GLYMA_12G134800, Phytocyanin domain-containing protein, Glycine max

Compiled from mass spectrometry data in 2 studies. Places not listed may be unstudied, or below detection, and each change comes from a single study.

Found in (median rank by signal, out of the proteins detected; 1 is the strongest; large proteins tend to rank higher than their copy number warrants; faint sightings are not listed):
  leaf [no. 3000 of 7200 (1 study)]
  root [no. 2800 of 5500 (1 study)]

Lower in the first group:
  flooding (2 days) vs non-flooded, in wild type [roots including hypocotyl of 4-day-old soybean seedlings, cultivar Enrei]: 2x (n=3)
  flooding (2 days) vs non-flooded, in mutant line [roots including hypocotyl of 4-day-old soybean seedlings, flooding-tolerant mutant line]: 1.7x (n=3)